Proteome of Escherichia coli BW25113 grown in M9 glucose minimal medium (rows 1–525 of 1575)

Escherichia coli BW25113, a K-12 laboratory strain, was grown to exponential phase in M9 minimal medium with glucose as the only carbon source and no added amino acids. Whole washed cells were lysed and their proteins measured. Without external amino acids, the cells must make all of them from glucose and ammonium.

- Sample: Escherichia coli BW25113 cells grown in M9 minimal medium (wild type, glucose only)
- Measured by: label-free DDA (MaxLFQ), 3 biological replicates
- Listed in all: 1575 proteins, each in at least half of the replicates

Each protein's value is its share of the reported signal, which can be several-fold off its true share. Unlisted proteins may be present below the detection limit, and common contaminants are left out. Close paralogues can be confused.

tufA/tufB: 3.6%; ompA: 2.7%; gapA: 1.6%; metE: 1.5%; ahpC: 1.4%; lpp: 1.1%; rplL: 1%; rpsA: 0.94%; rplX: 0.92%; ilvC: 0.84%; rplJ: 0.84%; ompF: 0.76%; cysK: 0.74%; rpsC: 0.72%; ompC: 0.71%; fusA: 0.69%.
rplI: 0.69%; icd: 0.69%; rpsG: 0.69%; rplA: 0.69%; rpsP: 0.69%; hupA: 0.68%; eno: 0.68%; acpP: 0.64%; rplP: 0.63%; mdh: 0.62%; rpmG: 0.61%; cspC: 0.61%; rpmB: 0.6%; rplD: 0.59%; rplE: 0.59%; fbaA: 0.57%.
glyA: 0.56%; rplF: 0.54%; rplU: 0.54%; rpmD: 0.51%; rpsE: 0.51%; rplC: 0.51%; aceA: 0.5%; rpsR: 0.49%; rplB: 0.49%; tsf: 0.48%; ompX: 0.48%; rpsJ: 0.47%; rpsM: 0.46%; rpsF: 0.43%; metQ: 0.42%; rpsD: 0.42%.
livJ: 0.42%; cspE: 0.41%; rpsS: 0.41%; serA: 0.4%; tpx: 0.4%; glnA: 0.39%; rplS: 0.39%; pgk: 0.39%; rpsT: 0.39%; rpmC: 0.39%; rplM: 0.38%; pyrI: 0.37%; groEL: 0.37%; rpsK: 0.37%; cat: 0.36%; groES: 0.36%.
gltA: 0.35%; fabB: 0.34%; rpsN: 0.34%; crr: 0.33%; rplO: 0.33%; hns: 0.33%; aceE: 0.32%; ptsH: 0.32%; pyrB: 0.32%; rplT: 0.32%; pal: 0.32%; rplK: 0.31%; gnd: 0.31%; guaB: 0.31%; folE: 0.3%; tig: 0.3%.
rpsB: 0.3%; atpD: 0.29%; rplV: 0.29%; lpdA: 0.29%; rplY: 0.29%; atpA: 0.28%; iscS: 0.28%; trxA: 0.28%; asd: 0.28%; dnaK: 0.28%; gpmA: 0.27%; rplQ: 0.27%; aroG: 0.27%; rpsH: 0.26%; serC: 0.26%; aceF: 0.26%.
pheT: 0.25%; cyoA: 0.25%; argG: 0.25%; secD: 0.25%; sodA: 0.24%; hisJ: 0.24%; rpoA: 0.24%; uspA: 0.23%; ppc: 0.23%; carA: 0.23%; thrC: 0.23%; rpmE: 0.23%; rpsI: 0.23%; fabI: 0.22%; thrA: 0.22%; skp: 0.22%.
carB: 0.21%; metK: 0.21%; slyB: 0.21%; osmE: 0.21%; tabA: 0.21%; ndk: 0.21%; rpoC: 0.21%; zapB: 0.2%; efp: 0.2%; rpsU: 0.19%; artJ: 0.19%; rpmF: 0.19%; ptsI: 0.19%; osmC: 0.18%; rplN: 0.18%; hisG: 0.18%.
can: 0.18%; pflB: 0.18%; tcyJ: 0.18%; gdhA: 0.18%; secB: 0.18%; sucB: 0.17%; groL: 0.17%; ppa: 0.17%; lrp: 0.17%; talB: 0.17%; aspC: 0.17%; upp: 0.16%; yqjD: 0.16%; elaB: 0.16%; oppA: 0.15%; grxD: 0.15%.
adhE: 0.15%; pheS: 0.15%; purC: 0.15%; tpiA: 0.15%; ddlA: 0.15%; atpH: 0.14%; rpsQ: 0.14%; gltB: 0.14%; purB: 0.14%; purA: 0.14%; dapD: 0.14%; glnH: 0.14%; luxS: 0.14%; leuB: 0.14%; fabZ: 0.13%; rpoB: 0.13%.
infC: 0.13%; osmY: 0.13%; slyD: 0.13%; trpS: 0.13%; ghrB: 0.13%; pykF: 0.13%; nanR: 0.13%; frr: 0.13%; ihfA: 0.12%; cysJ: 0.12%; aceB: 0.12%; hupB: 0.12%; hisC: 0.12%; dppA: 0.12%; acnB: 0.12%; rpsO: 0.12%.
cysN: 0.12%; atpC: 0.12%; purH: 0.12%; sucC: 0.12%; fis: 0.12%; iscU: 0.11%; adk: 0.11%; potD: 0.11%; pgi: 0.11%; ribE: 0.11%; metAS: 0.11%; crp: 0.11%; trxB: 0.11%; pepA: 0.11%; metB: 0.11%; nuoF: 0.11%.
asnS: 0.11%; bcp: 0.11%; stpA: 0.11%; ridA: 0.11%; mscS: 0.11%; grpE: 0.11%; guaA: 0.11%; lysC: 0.11%; gatY: 0.11%; pheA: 0.11%; tktA: 0.11%; kdsA: 0.11%; pnp: 0.1%; rpsL: 0.1%; gltD: 0.1%; purU: 0.1%.
prs: 0.1%; pntA: 0.1%; fldA: 0.1%; argC: 0.1%; leuC: 0.1%; ftsZ: 0.1%; gntR: 0.099%; hisB: 0.098%; tcyP: 0.098%; tmaR: 0.098%; argD: 0.098%; sucD: 0.097%; yoaB: 0.096%; ackA: 0.094%; codA: 0.094%; pntB: 0.094%.
clpP: 0.094%; gatB: 0.094%; pyrC: 0.093%; fabG: 0.091%; fabD: 0.091%; ppiB: 0.09%; fbaB: 0.09%; sdhB: 0.09%; atpG: 0.09%; trpB: 0.089%; metF: 0.088%; grxC: 0.088%; ptsG: 0.088%; iscR: 0.087%; purL: 0.087%; mreB: 0.087%.
bipA: 0.087%; eda: 0.087%; ilvE: 0.086%; cysI: 0.085%; rpoZ: 0.085%; yncE: 0.084%; grxB: 0.084%; yajC: 0.082%; rho: 0.082%; gpmI: 0.082%; metC: 0.082%; ettA: 0.082%; ftnA: 0.081%; dapA: 0.08%; ilvB: 0.08%; livK: 0.079%.
dksA: 0.079%; arcA: 0.079%; hldD: 0.078%; rplR: 0.078%; ydfG: 0.078%; tolC: 0.077%; alaS: 0.077%; proS: 0.077%; deoD: 0.076%; trpA: 0.076%; glyS: 0.076%; ompT: 0.076%; ybgI: 0.076%; leuA: 0.075%; sdhA: 0.075%; yajQ: 0.075%.
rpmH: 0.075%; katG: 0.074%; ihfB: 0.074%; galF: 0.074%; nadE: 0.074%; clpX: 0.074%; borD: 0.074%; fklB: 0.073%; nusA: 0.072%; nfuA: 0.072%; galU: 0.072%; argB: 0.072%; yajG: 0.071%; apt: 0.071%; leuD: 0.07%; raiA: 0.07%.
proQ: 0.07%; valS: 0.07%; rpiA: 0.069%; cyoB: 0.069%; yggX: 0.069%; infB: 0.069%; wrbA: 0.068%; minD: 0.068%; pfkA: 0.068%; kbp: 0.068%; ileS: 0.068%; hemL: 0.068%; leuS: 0.067%; sodB: 0.067%; atpF: 0.067%; infA: 0.066%.
fkpA: 0.066%; fur: 0.066%; hcxB: 0.065%; cysP: 0.065%; bamE: 0.065%; nusG: 0.064%; aroF: 0.064%; zwf: 0.064%; manX: 0.063%; acrA: 0.062%; accC: 0.062%; yibN: 0.062%; speA: 0.062%; dps: 0.062%; gatA: 0.062%; ychF: 0.061%.
sspA: 0.061%; cysD: 0.061%; ygfZ: 0.061%; ssb: 0.061%; ybaY: 0.061%; argH: 0.061%; dacA: 0.061%; ftsH: 0.06%; pta: 0.06%; yebF: 0.06%; argI: 0.06%; yahO: 0.059%; rraB: 0.059%; rpmA: 0.058%; argT: 0.058%; lysS: 0.057%.
trpGD: 0.057%; pepB: 0.057%; aldA: 0.057%; fabA: 0.057%; cpxR: 0.056%; cysM: 0.056%; glmS: 0.056%; aceE_3: 0.056%; htpG: 0.056%; gltX: 0.055%; fabH: 0.055%; accB: 0.055%; purM: 0.054%; tolB: 0.054%; hisD: 0.054%; argE: 0.054%.
sucA: 0.053%; yfbU: 0.053%; rnb: 0.053%; zapG: 0.053%; tsx: 0.053%; metG: 0.053%; dsbA: 0.052%; recA: 0.052%; hisS: 0.052%; purT: 0.052%; rnpA: 0.051%; potF: 0.051%; tktB: 0.051%; hisF: 0.051%; accA: 0.051%; bamC: 0.051%.
rpe: 0.051%; serS: 0.051%; gltI: 0.05%; panB: 0.05%; gyrA: 0.05%; talA: 0.049%; mipA: 0.049%; pykA: 0.049%; pgl: 0.049%; ydgH: 0.049%; accD: 0.049%; rbsB: 0.049%; purF: 0.048%; bamA: 0.048%; aspS: 0.048%; pyrG: 0.048%.
fabF: 0.047%; ydjA: 0.047%; argF: 0.047%; ppiA: 0.047%; yceF: 0.047%; erpA: 0.046%; tyrS: 0.046%; pepD: 0.046%; mtnN: 0.046%; thrB: 0.046%; yfgD: 0.046%; pgm: 0.046%; nfsB: 0.045%; rplW: 0.045%; atpB: 0.045%; secG: 0.045%.
lepA: 0.045%; asnA: 0.045%; metN: 0.045%; hdhA: 0.045%; dapB: 0.045%; moaB: 0.045%; aroK: 0.044%; katE: 0.044%; maoP: 0.044%; azoR: 0.044%; murA: 0.044%; wzzB: 0.044%; minE: 0.043%; trpC: 0.043%; proX: 0.043%; mdoG: 0.043%.
artI: 0.043%; nlpA: 0.042%; lon: 0.042%; ahpF: 0.042%; purE: 0.041%; degP: 0.041%; clpB: 0.041%; hisI: 0.041%; mlaC: 0.041%; yahK: 0.04%; yjeI: 0.04%; speD: 0.039%; ndh: 0.039%; aroA: 0.039%; ilvN: 0.039%; gstB: 0.039%.
prfC: 0.039%; yidC: 0.038%; trpE: 0.038%; gyrB: 0.038%; cnoX: 0.038%; btuE: 0.038%; ybiS: 0.038%; pdxB: 0.038%; yqhD: 0.038%; ppiD: 0.038%; purD: 0.037%; ygaM: 0.037%; ydgA: 0.037%; ycaC: 0.037%; surA: 0.037%; cirA: 0.037%.
csrA: 0.037%; speB: 0.037%; ppsA: 0.037%; lptM: 0.037%; hisH: 0.037%; pfkB: 0.037%; pepQ: 0.036%; ycdY: 0.036%; phoP: 0.036%; fnr: 0.036%; nuoC: 0.036%; nrdA: 0.036%; uspE: 0.036%; ilvI: 0.036%; glnB: 0.036%; fumA: 0.035%.
glnS: 0.035%; argA: 0.035%; cysA: 0.035%; gabD: 0.035%; yeiP: 0.035%; proA: 0.035%; cpoB: 0.035%; ompR: 0.035%; udp: 0.034%; tyrB: 0.034%; fdx: 0.034%; metH: 0.034%; nuoG: 0.034%; gatZ: 0.034%; waaG: 0.034%; yggE: 0.034%.
iscA: 0.034%; greA: 0.034%; hslO: 0.034%; mrp: 0.034%; asnB: 0.034%; pyrD: 0.033%; yeaD: 0.033%; map: 0.033%; folX: 0.033%; hdeA: 0.033%; gpt: 0.033%; ffh: 0.033%; hinT: 0.033%; ybeZ: 0.033%; rbfA: 0.033%; dnaJ: 0.032%.
nfsA: 0.032%; pepN: 0.032%; copA: 0.032%; ybeD: 0.032%; purR: 0.032%; rraA: 0.032%; hpf: 0.032%; hflC: 0.032%; rluD: 0.032%; yiaF: 0.032%; pyrH: 0.032%; cysH: 0.032%; yfiF: 0.031%; frmA: 0.031%; yfgM: 0.031%; mepS: 0.031%.
mscL: 0.031%; cusF: 0.031%; fhuA: 0.031%; metL: 0.031%; deoC: 0.031%; ybjP: 0.031%; prfB: 0.031%; nusB: 0.031%; deoB: 0.031%; dacC: 0.031%; yccU: 0.031%; glmM: 0.031%; sra: 0.03%.

The top of the list is elongation factor Tu, ribosomal proteins, glycolytic enzymes and the major outer membrane proteins OmpA, Lpp, OmpF and OmpC. Amino acid biosynthetic enzymes such as MetE, IlvC and CysK rank high, as expected for cells making every amino acid themselves in minimal medium.